Title: ROSINTL182_05285 (Phosphoenolpyruvate-dependent sugar phosphotransferase system, EIIA 2) in Roseburia intestinalis [C7G5X6]

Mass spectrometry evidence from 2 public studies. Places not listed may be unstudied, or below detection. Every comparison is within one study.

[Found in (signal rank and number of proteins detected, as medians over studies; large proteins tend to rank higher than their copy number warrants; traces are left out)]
* cultured cells — #330 of 1600 (2 studies, 190 to 480)

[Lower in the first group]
* intracellular proteins of Roseburia intestinalis L1-82 cultured in YCFA medium; growth on AcGGM vs growth on glucose: 17-fold (n=3)
* Roseburia intestinalis cultures grown anaerobically in mGAM medium; duloxetine plus isosteviol vs DMSO control: 1.5-fold (n=3)